# Effect of pyruvate and uridine on polar metabolites in control human SEM leukemia cells

SEM leukemia cells carrying Cas9 and an intergenic control guide were given pyruvate and uridine for 48 hours. Uridine is salvaged into UMP and feeds back to suppress the first steps of de novo pyrimidine synthesis. Pyruvate is reduced to lactate, which regenerates NAD+, and can also be transaminated to alanine.

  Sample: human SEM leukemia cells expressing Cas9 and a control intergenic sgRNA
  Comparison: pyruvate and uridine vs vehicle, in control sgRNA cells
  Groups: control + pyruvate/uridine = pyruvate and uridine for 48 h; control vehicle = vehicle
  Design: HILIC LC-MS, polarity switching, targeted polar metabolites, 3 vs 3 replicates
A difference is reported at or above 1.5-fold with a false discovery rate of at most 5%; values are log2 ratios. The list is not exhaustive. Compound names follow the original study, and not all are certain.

Of 75 compounds tested, 6 were higher and 6 lower in “control + pyruvate/uridine” than in “control vehicle”.

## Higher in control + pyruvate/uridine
Name	Log2 ratio	Same direction in	q
Sarcosine	+1.1	3/3	3e-05
UDP-GlcNAc	+1.1	3/3	1e-05
Alanine	+1.1	3/3	3e-05
UDP	+0.9	3/3	4e-05
Phosphoenolpyruvic acid	+0.6	3/3	0.02
CDP	+0.6	3/3	0.001

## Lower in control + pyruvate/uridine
Metabolite	Log2 ratio	Same direction in	q
Dihydroorotic acid	-3.2	3/3	0.002
Glycerol 3-phosphate	-2.5	3/3	1e-05
IMP	-0.8	3/3	0.004
DHAP	-0.7	3/3	0.001
NADH	-0.7	3/3	0.003

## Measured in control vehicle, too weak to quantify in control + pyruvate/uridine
Name	Replicates detected
Carbamoyl aspartic acid	3/3

Dihydroorotic acid drops 9-fold and carbamoyl aspartic acid is not detected with treatment, while UDP, CDP and UDP-GlcNAc rise, consistent with uridine salvage replacing de novo synthesis. Alanine doubles, and glycerol 3-phosphate and NADH fall, as expected from added pyruvate.